# MYBPC3 (myosin binding protein C, cardiac) in Sus scrofa [ENSSSCP00000014064]

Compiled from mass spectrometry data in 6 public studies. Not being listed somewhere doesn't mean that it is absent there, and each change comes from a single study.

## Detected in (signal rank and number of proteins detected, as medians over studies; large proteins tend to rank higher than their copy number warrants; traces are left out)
* left atrium — rank 2 of 5200 (1 study)
* right ventricle — rank 2 of 5000 (1 study)
* left ventricle — rank 2 of 5000 (1 study)
* right atrium — rank 3 of 5200 (1 study)
* heart left ventricle — rank 15 of 2400 (2 studies, 10 to 20)
* heart — rank 35 of 2400 (1 study)

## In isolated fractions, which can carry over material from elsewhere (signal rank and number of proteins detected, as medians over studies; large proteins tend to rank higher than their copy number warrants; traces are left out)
* heart, extracellular matrix — rank 12 of 530 (1 study)

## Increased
* longissimus dorsi muscle of large-body Lijiang pigs; 6 months vs 0 months old, large-body Lijiang pigs: quantified only in large 6 mo (n=3)